## Myoneurin (Mynn) in Mus musculus

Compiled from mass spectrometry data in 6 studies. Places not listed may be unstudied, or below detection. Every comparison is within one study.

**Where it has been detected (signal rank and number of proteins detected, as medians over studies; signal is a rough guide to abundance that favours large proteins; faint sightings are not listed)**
- glomeruli	rank 6700 of 9700 (1 study)

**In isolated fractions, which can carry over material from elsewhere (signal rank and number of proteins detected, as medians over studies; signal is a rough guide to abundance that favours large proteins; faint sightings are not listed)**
- embryonic stem cells, chromatin	rank 1700 of 7900 (1 study)

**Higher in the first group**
- Myc knockout vs control, in splenic follicular B cells from mice, sorted and activated in culture with anti-IgM and IL-4 for 24 h: 1.7× (n=3)
- CD3/CD28 stimulation for 48 h vs not stimulated, Foxk1 knockout, in CD8+ T cells from wild-type mice: 2.6× (n=4)
- zygotene vs leptotene spermatocytes, in sorted male germ cells from mouse testis: 2.7× (n=3)

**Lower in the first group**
- LPS and IL-4 (24 h) vs naive, in CD19+ B cells sorted from lymph nodes of adult C57BL/6 mice: 2.2× (n=3)
- anti-CD40 + IL-4 (40 h) vs naive, in B cells purified from lymph nodes of adult C57BL/6 mice: 2.3× (n=3)
- anti-IgM + anti-CD40 + IL-4 (40 h) vs naive, in B cells purified from lymph nodes of adult C57BL/6 mice: 1.9× (n=3)
- round spermatids vs late diplotene spermatocytes, in sorted male germ cells from mouse testis: 2.2× (n=3)

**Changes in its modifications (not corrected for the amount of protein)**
- S263 phosphorylation (Q99MD8): Ybx1 shRNA knockdown vs non-targeting shRNA, in mouse Ba/F3 pro-B cells expressing JAK2 V617F: quantified only in shNT control (n=4)